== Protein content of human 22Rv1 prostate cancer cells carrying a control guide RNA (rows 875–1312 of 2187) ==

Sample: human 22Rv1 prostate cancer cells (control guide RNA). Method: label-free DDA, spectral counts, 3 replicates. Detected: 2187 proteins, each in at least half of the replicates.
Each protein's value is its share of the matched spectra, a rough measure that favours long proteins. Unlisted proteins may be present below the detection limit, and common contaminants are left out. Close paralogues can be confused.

875. BCAP31 [P51572]  0.03%
876. SLK [Q9H2G2]  0.03%
877. ATP5PB [P24539]  0.03%
878. PRPF6 [O94906]  0.03%
879. RAP1B [P61224]  0.03%
880. RPL29 [A0A3B3ITT5]  0.03%
881. CPT2 [A0A1B0GVF3]  0.03%
882. TNPO1 [Q92973]  0.03%
883. ALDOC [P09972]  0.03%
884. EIF1AX [P47813]  0.03%
885. CBX1 [P83916]  0.03%
886. SLC16A1 [P53985]  0.03%
887. MPST [P25325]  0.03%
888. IDH1 [O75874]  0.029%
889. SF3A2 [Q15428]  0.029%
890. MANF [P55145]  0.029%
891. ATAD1 [Q8NBU5]  0.029%
892. SH3GL1 [Q99961]  0.029%
893. SRSF11 [Q5T760]  0.029%
894. MRPL46 [Q9H2W6]  0.029%
895. ANXA11 [P50995]  0.029%
896. PSMB2 [P49721]  0.029%
897. RBM8A [Q9Y5S9]  0.029%
898. EIF6 [P56537]  0.029%
899. PSMD12 [O00232]  0.029%
900. RPL22 [P35268]  0.029%
901. LSM6 [P62312]  0.029%
902. CRKL [P46109]  0.029%
903. BASP1 [P80723]  0.029%
904. FARSA [Q9Y285]  0.029%
905. PSMB4 [P28070]  0.028%
906. ACP1 [P24666]  0.028%
907. HDHD5 [Q9BXW7]  0.028%
908. HAT1 [A0AAG2UVM1]  0.028%
909. FTH1 [P02794]  0.028%
910. SAR1A [Q9NR31]  0.028%
911. CPNE3 [O75131]  0.028%
912. MSH6 [A0A8V8TQJ0]  0.028%
913. PURA [Q00577]  0.028%
914. CDV3 [Q9UKY7]  0.028%
915. MTPN [P58546]  0.028%
916. SUPT6H [Q7KZ85]  0.028%
917. PIN1 [Q13526]  0.028%
918. COX5A [P20674]  0.028%
919. PPA2 [Q9H2U2]  0.028%
920. TRIR [Q9BQ61]  0.027%
921. NAA50 [Q9GZZ1]  0.027%
922. RPS15 [P62841]  0.027%
923. CALD1 [Q05682]  0.027%
924. CLPP [Q16740]  0.027%
925. ATP1B3 [P54709]  0.027%
926. QKI [Q96PU8]  0.027%
927. AGK [Q53H12]  0.027%
928. HIBCH [Q6NVY1]  0.027%
929. CPSF7 [Q8N684]  0.027%
930. SUGT1 [Q9Y2Z0]  0.027%
931. OCIAD1 [Q9NX40]  0.027%
932. U2SURP [O15042]  0.027%
933. ZC3H11A [O75152]  0.027%
934. CCDC47 [Q96A33]  0.027%
935. SRSF5 [Q13243]  0.027%
936. GTF2F2 [P13984]  0.027%
937. SNX6 [A0A0A0MRI2]  0.027%
938. ACTR2 [P61160]  0.027%
939. AFG3L2 [Q9Y4W6]  0.027%
940. ZMPSTE24 [O75844]  0.027%
941. VAPA [Q9P0L0]  0.027%
942. PAK2 [Q13177]  0.026%
943. RPL36A [J3KQN4]  0.026%
944. POLD1 [M0R2B7]  0.026%
945. PSMD9 [O00233]  0.026%
946. RBM10 [P98175]  0.026%
947. TMED9 [Q9BVK6]  0.026%
948. DSTN [P60981]  0.026%
949. RALA [P11233]  0.026%
950. S100A11 [P31949]  0.026%
951. MAT2B [A0A8Q3WK80]  0.026%
952. PGAM5 [Q96HS1]  0.026%
953. PPIL1 [Q9Y3C6]  0.026%
954. PGM3 [O95394]  0.026%
955. PGM1 [A0A3B3ITK7]  0.026%
956. XPO5 [Q9HAV4]  0.026%
957. DHFR [P00374]  0.026%
958. TRA2A [Q13595]  0.025%
959. ANXA7 [P20073]  0.025%
960. G6PD [P11413]  0.025%
961. NIPSNAP1 [Q9BPW8]  0.025%
962. IK [Q13123]  0.025%
963. MACROH2A2 [Q9P0M6]  0.025%
964. FAU [P62861]  0.025%
965. NUTF2 [P61970]  0.025%
966. SNRNP40 [Q96DI7]  0.025%
967. VPS35 [Q96QK1]  0.025%
968. RBM26 [Q5T8P6]  0.025%
969. ARF3 [P61204]  0.025%
970. FAF2 [Q96CS3]  0.025%
971. MAP2K2 [P36507]  0.025%
972. MPI [P34949]  0.025%
973. PMPCA [Q5SXN9]  0.025%
974. TUBB2B [Q9BVA1]  0.025%
975. ATXN2L [Q8WWM7]  0.025%
976. CCAR1 [Q8IX12]  0.025%
977. NXF1 [Q9UBU9]  0.025%
978. CSK [P41240]  0.024%
979. NIFK [Q9BYG3]  0.024%
980. DDOST [P39656]  0.024%
981. TFG [A0A6Q8PFY7]  0.024%
982. PHPT1 [Q9NRX4]  0.024%
983. RPS23 [P62266]  0.024%
984. SOD2 [P04179]  0.024%
985. PDAP1 [Q13442]  0.024%
986. PTMA [P06454]  0.024%
987. NUDT5 [A6NFX8]  0.024%
988. SMARCA4 [Q9HBD4]  0.024%
989. CTBP2 [P56545]  0.024%
990. GRB2 [P62993]  0.024%
991. WDR18 [Q9BV38]  0.024%
992. H2BC21 [Q16778]  0.024%
993. WDR36 [Q8NI36]  0.024%
994. UBQLN2 [Q9UHD9]  0.024%
995. KIFC1 [Q9BW19]  0.024%
996. AASDHPPT [Q9NRN7]  0.024%
997. PAFAH1B1 [A0A6Q8PFU3]  0.024%
998. PSMB6 [P28072]  0.024%
999. SNRPE [P62304]  0.024%
1000. CRYZ [Q08257]  0.024%
1001. ECI1 [P42126]  0.024%
1002. SRI [P30626]  0.024%
1003. CENPV [Q7Z7K6]  0.024%
1004. PIN4 [Q9Y237]  0.024%
1005. PPIE [Q9UNP9]  0.024%
1006. PABPN1 [Q86U42]  0.024%
1007. MMTAG2 [Q9BU76]  0.023%
1008. RBM3 [P98179]  0.023%
1009. HDLBP [A0A024R4E5]  0.023%
1010. PFDN2 [Q9UHV9]  0.023%
1011. CNPY2 [Q9Y2B0]  0.023%
1012. TBL3 [Q12788]  0.023%
1013. RAB6A [P20340]  0.023%
1014. ATP6V1A [P38606]  0.023%
1015. SURF6 [O75683]  0.023%
1016. PSMB3 [P49720]  0.023%
1017. BTF3L4 [Q96K17]  0.023%
1018. RFC5 [P40937]  0.023%
1019. MRTO4 [Q9UKD2]  0.023%
1020. RAB2A [P61019]  0.023%
1021. CELF1 [G5EA30]  0.023%
1022. EMD [P50402]  0.023%
1023. RAB14 [P61106]  0.023%
1024. CASP3 [P42574]  0.023%
1025. NDRG1 [Q92597]  0.023%
1026. UQCRQ [O14949]  0.023%
1027. UQCRB [P14927]  0.023%
1028. ETF1 [P62495]  0.023%
1029. CCDC124 [Q96CT7]  0.023%
1030. BCAS2 [O75934]  0.023%
1031. SEPHS1 [P49903]  0.023%
1032. DUT [P33316]  0.023%
1033. STAU1 [O95793]  0.022%
1034. NEDD8-MDP1 [S4R3E9]  0.022%
1035. IGF2BP2 [F8W930]  0.022%
1036. SLC25A4 [P12235]  0.022%
1037. SAMM50 [Q9Y512]  0.022%
1038. USP10 [Q14694]  0.022%
1039. MRPS23 [Q9Y3D9]  0.022%
1040. FERMT2 [Q96AC1]  0.022%
1041. UCHL3 [P15374]  0.022%
1042. CHORDC1 [Q9UHD1]  0.022%
1043. EIF4E [D6RBW1]  0.022%
1044. ERP44 [Q9BS26]  0.022%
1045. THOP1 [P52888]  0.022%
1046. EXOSC6 [Q5RKV6]  0.022%
1047. PITPNB [P48739]  0.022%
1048. XPNPEP1 [Q9NQW7]  0.022%
1049. TSNAX [Q99598]  0.022%
1050. GRWD1 [Q9BQ67]  0.022%
1051. NMT1 [P30419]  0.022%
1052. ALKBH5 [Q6P6C2]  0.022%
1053. PACSIN2 [Q9UNF0]  0.022%
1054. AIMP2 [Q13155]  0.022%
1055. RPS24 [P62847]  0.022%
1056. SMARCC2 [F8VXC8]  0.022%
1057. ELOC [Q15369]  0.022%
1058. CARHSP1 [Q9Y2V2]  0.022%
1059. OTUB1 [Q96FW1]  0.022%
1060. TFRC [A0A8V8TLM6]  0.021%
1061. GNPDA1 [P46926]  0.021%
1062. USP14 [P54578]  0.021%
1063. COPG1 [Q9Y678]  0.021%
1064. EIF1 [K7EM18]  0.021%
1065. RAB35 [Q15286]  0.021%
1066. DERPC [P0CG12]  0.021%
1067. RAB9A [P51151]  0.021%
1068. DDI2 [A0AA34QVL7]  0.021%
1069. PRPF4 [O43172]  0.021%
1070. RPA3 [P35244]  0.021%
1071. SCRN1 [Q12765]  0.021%
1072. HACD3 [H3BS72]  0.021%
1073. E5RI56, S-phase kinase-associated protein 1  0.021%
1074. POLR1C [O15160]  0.021%
1075. PSMD10 [O75832]  0.021%
1076. RPS29 [P62273]  0.021%
1077. CSNK2A2 [P19784]  0.021%
1078. LIN7C [Q9NUP9]  0.021%
1079. ZNF768 [Q9H5H4]  0.021%
1080. PPIG [Q13427]  0.021%
1081. SUPT5H [O00267]  0.021%
1082. PRMT1 [Q99873]  0.021%
1083. UBE2N [P61088]  0.021%
1084. NKRF [A0AAG2UWQ9]  0.021%
1085. SLFN11 [Q7Z7L1]  0.021%
1086. MRPL48 [Q96GC5]  0.021%
1087. TXNDC17 [Q9BRA2]  0.021%
1088. SCP2 [P22307]  0.021%
1089. NACA [E9PAV3]  0.021%
1090. SLC7A1 [P30825]  0.021%
1091. PSMD8 [A0A8V8TQ44]  0.021%
1092. UPF3B [Q9BZI7]  0.02%
1093. SCAMP3 [O14828]  0.02%
1094. ADSS2 [P30520]  0.02%
1095. PCNP [Q8WW12]  0.02%
1096. EML4 [B5MBZ0]  0.02%
1097. HDGFL2 [Q7Z4V5]  0.02%
1098. TUBA1C [Q9BQE3]  0.02%
1099. FAM50A [Q14320]  0.02%
1100. SRP72 [O76094]  0.02%
1101. DNPH1 [H0Y8X4]  0.02%
1102. PITRM1 [Q5JRX3]  0.02%
1103. SNRPF [P62306]  0.02%
1104. RAB10 [P61026]  0.02%
1105. NTPCR [Q5TDF0]  0.02%
1106. ADH5 [P11766]  0.02%
1107. SRRM1 [A0A0S2Z4Z6]  0.02%
1108. ADRM1 [Q16186]  0.02%
1109. ATP2B1 [P20020]  0.02%
1110. MTHFD1L [B7ZM99]  0.02%
1111. BUD31 [P41223]  0.02%
1112. CMAS [Q8NFW8]  0.02%
1113. CYRIB [A0A8V8TMP7]  0.02%
1114. NHP2 [Q9NX24]  0.02%
1115. MRPL17 [Q9NRX2]  0.02%
1116. RRP15 [Q9Y3B9]  0.02%
1117. CARS1 [P49589]  0.02%
1118. ILKAP [Q9H0C8]  0.02%
1119. RPL7L1 [Q6DKI1]  0.02%
1120. GLS [O94925]  0.02%
1121. HTATSF1 [O43719]  0.02%
1122. UMPS [P11172]  0.02%
1123. FAHD2A [Q96GK7]  0.02%
1124. KIF22 [H3BRB3]  0.02%
1125. ARPC3 [O15145]  0.02%
1126. MRPS22 [P82650]  0.02%
1127. PHAX [Q9H814]  0.02%
1128. CADM1 [A0A0A0MTJ8]  0.019%
1129. NDUFS3 [O75489]  0.019%
1130. DYNC1I2 [Q13409]  0.019%
1131. INCENP [Q9NQS7]  0.019%
1132. ADD1 [P35611]  0.019%
1133. NOC3L [Q8WTT2]  0.019%
1134. LSM8 [O95777]  0.019%
1135. THUMPD1 [Q9NXG2]  0.019%
1136. COPS2 [P61201]  0.019%
1137. LSM3 [P62310]  0.019%
1138. TMX1 [Q9H3N1]  0.019%
1139. TRIP13 [Q15645]  0.019%
1140. NDUFA8 [P51970]  0.019%
1141. TBCE [A0A2R8YHI9]  0.019%
1142. MTDH [Q86UE4]  0.019%
1143. NAE1 [Q13564]  0.019%
1144. EPPK1 [P58107]  0.019%
1145. EIF3K [Q9UBQ5]  0.019%
1146. CCDC86 [Q9H6F5]  0.019%
1147. DDX23 [Q9BUQ8]  0.019%
1148. GNB2 [P62879]  0.019%
1149. CSDE1 [O75534]  0.019%
1150. PTRH2 [J3KQ48]  0.019%
1151. DNM1L [O00429]  0.019%
1152. AK1 [Q5T9B7]  0.019%
1153. ADK [P55263]  0.019%
1154. PDS5A [Q29RF7]  0.019%
1155. FAHD1 [Q6P587]  0.019%
1156. UBE2K [P61086]  0.019%
1157. ALDH5A1 [P51649]  0.019%
1158. GTF3C4 [Q9UKN8]  0.018%
1159. COPS8 [Q99627]  0.018%
1160. CHERP [J3QK89]  0.018%
1161. CWC15 [Q9P013]  0.018%
1162. RBBP6 [Q7Z6E9]  0.018%
1163. XPNPEP3 [Q9NQH7]  0.018%
1164. ATP5MF [P56134]  0.018%
1165. GNG12 [Q9UBI6]  0.018%
1166. RPL39 [P62891]  0.018%
1167. VPS29 [F8VXU5]  0.018%
1168. NUDCD2 [A0ABB0MV68]  0.018%
1169. RPA2 [P15927]  0.018%
1170. EDF1 [O60869]  0.018%
1171. BZW1 [Q7L1Q6]  0.018%
1172. SART3 [A0A499FI31]  0.018%
1173. BPNT1 [O95861]  0.018%
1174. AP2B1 [P63010]  0.018%
1175. BOP1 [Q14137]  0.018%
1176. BLVRA [P53004]  0.018%
1177. NCAPD2 [Q15021]  0.018%
1178. SPAG9 [O60271]  0.018%
1179. MTREX [P42285]  0.018%
1180. USP39 [Q53GS9]  0.018%
1181. NUP155 [O75694]  0.018%
1182. SEC23IP [Q9Y6Y8]  0.018%
1183. MRPL43 [Q8N983]  0.018%
1184. GAR1 [Q9NY12]  0.018%
1185. MRPL11 [Q9Y3B7]  0.018%
1186. SAFB2 [Q14151]  0.018%
1187. NDUFB10 [O96000]  0.018%
1188. KRR1 [Q13601]  0.018%
1189. RAVER1 [A0A087WZ13]  0.018%
1190. NCAPH [Q15003]  0.018%
1191. PAFAH1B2 [P68402]  0.018%
1192. MCMBP [Q9BTE3]  0.018%
1193. BOLA2 [Q9H3K6]  0.018%
1194. NIT1 [Q86X76]  0.018%
1195. FXR2 [A0A994J7P9]  0.017%
1196. NRAS [P01111]  0.017%
1197. SUCLG2 [Q96I99]  0.017%
1198. KPNA1 [P52294]  0.017%
1199. WDR5 [P61964]  0.017%
1200. TIMM50 [Q3ZCQ8]  0.017%
1201. GPS1 [A0A9L9PXT0]  0.017%
1202. SH3GLB1 [A0A087WW40]  0.017%
1203. TTC4 [O95801]  0.017%
1204. UQCRFS1 [P47985]  0.017%
1205. PREP [P48147]  0.017%
1206. NDUFV1 [P49821]  0.017%
1207. DNTTIP2 [Q5QJE6]  0.017%
1208. FDPS [P14324]  0.017%
1209. SEC63 [Q9UGP8]  0.017%
1210. TECR [Q9NZ01]  0.017%
1211. YTHDF2 [Q9Y5A9]  0.017%
1212. HIBADH [P31937]  0.017%
1213. HSD17B12 [Q53GQ0]  0.017%
1214. NDUFA4 [O00483]  0.017%
1215. CYFIP1 [Q7L576]  0.017%
1216. FLOT1 [O75955]  0.017%
1217. NSA2 [O95478]  0.017%
1218. PSMD14 [O00487]  0.017%
1219. TMA16 [H0Y9X1]  0.017%
1220. RAB1B [Q9H0U4]  0.017%
1221. AP1B1 [Q10567]  0.017%
1222. MARCKS [P29966]  0.016%
1223. WTAP [Q15007]  0.016%
1224. CAPRIN1 [Q14444]  0.016%
1225. ZC3H15 [Q8WU90]  0.016%
1226. RO60 [P10155]  0.016%
1227. SRPK1 [Q96SB4]  0.016%
1228. PITHD1 [Q9GZP4]  0.016%
1229. CHMP4B [Q9H444]  0.016%
1230. MFAP1 [P55081]  0.016%
1231. ACYP1 [G3V2U7]  0.016%
1232. MRPL47 [Q9HD33]  0.016%
1233. TOP2B [Q02880]  0.016%
1234. SEC13 [P55735]  0.016%
1235. NT5DC1 [Q5TFE4]  0.016%
1236. RPN2 [A0A994J5J1]  0.016%
1237. MRPS31 [Q92665]  0.016%
1238. YARS2 [Q9Y2Z4]  0.016%
1239. FN3KRP [Q9HA64]  0.016%
1240. ADPRS [Q9NX46]  0.016%
1241. SNX12 [A0A087X0R6]  0.016%
1242. RAB21 [Q9UL25]  0.016%
1243. NELFE [P18615]  0.016%
1244. CHMP5 [Q9NZZ3]  0.016%
1245. SMS [P52788]  0.016%
1246. TXLNA [P40222]  0.016%
1247. GGCT [O75223]  0.016%
1248. MRPS18A [Q9NVS2]  0.016%
1249. MRPL53 [Q96EL3]  0.016%
1250. TMEM109 [Q9BVC6]  0.016%
1251. DTYMK [P23919]  0.016%
1252. LMAN2 [Q12907]  0.016%
1253. PYCR3 [A0A0A0MQS1]  0.016%
1254. MT-CO2 [P00403]  0.016%
1255. CFL2 [Q9Y281]  0.016%
1256. MYL12A [J3QRS3]  0.016%
1257. JPT2 [Q9H910]  0.016%
1258. NUP205 [Q92621]  0.015%
1259. DYNC1LI1 [Q9Y6G9]  0.015%
1260. SMAP [O00193]  0.015%
1261. PDXK [O00764]  0.015%
1262. MRPL55 [Q7Z7F7]  0.015%
1263. SKIC8 [Q9GZS3]  0.015%
1264. NDUFV2 [E7EPT4]  0.015%
1265. NDUFAF2 [Q8N183]  0.015%
1266. MTAP [B4DUC8]  0.015%
1267. MAP2K1 [A0A8I5KYB4]  0.015%
1268. ACOT1 [Q86TX2]  0.015%
1269. RAD21 [O60216]  0.015%
1270. NPM3 [O75607]  0.015%
1271. DCXR [Q7Z4W1]  0.015%
1272. ARGLU1 [Q9NWB6]  0.015%
1273. BANF1 [O75531]  0.015%
1274. NDUFS6 [D6RBT3]  0.015%
1275. STRBP [Q96SI9]  0.015%
1276. HEXIM1 [O94992]  0.015%
1277. CGGBP1 [Q9UFW8]  0.015%
1278. ERO1A [Q96HE7]  0.015%
1279. DCTPP1 [Q9H773]  0.015%
1280. GSTK1 [Q9Y2Q3]  0.015%
1281. MYO6 [A0A590UJ40]  0.015%
1282. SUGP2 [M0R2Z9]  0.015%
1283. TTC1 [Q99614]  0.015%
1284. PGRMC2 [O15173]  0.015%
1285. NSDHL [Q15738]  0.015%
1286. PPIL4 [Q8WUA2]  0.015%
1287. QDPR [P09417]  0.015%
1288. ZNF24 [P17028]  0.015%
1289. GALK1 [P51570]  0.015%
1290. ZC3H14 [Q6PJT7]  0.015%
1291. UQCRH [P07919]  0.015%
1292. PPM1F [P49593]  0.015%
1293. GNS [F6S8M0]  0.015%
1294. DR1 [Q01658]  0.015%
1295. TOMM34 [Q15785]  0.015%
1296. ARL3 [P36405]  0.015%
1297. MIX23 [Q4VC31]  0.015%
1298. SF3B6 [Q9Y3B4]  0.015%
1299. HSDL2 [Q6YN16]  0.015%
1300. ATOX1 [E5RIM7]  0.015%
1301. TPD52 [P55327]  0.015%
1302. SNX5 [Q9Y5X3]  0.014%
1303. GNL2 [Q13823]  0.014%
1304. PDLIM3 [Q53GG5]  0.014%
1305. MRPS7 [J3QLS3]  0.014%
1306. AK4 [P27144]  0.014%
1307. NOP16 [Q9Y3C1]  0.014%
1308. SEC61B [P60468]  0.014%
1309. LAMP1 [P11279]  0.014%
1310. CISD2 [Q8N5K1]  0.014%
1311. PNPO [Q9NVS9]  0.014%
1312. A0A1B0GU03, Cathepsin D  0.014%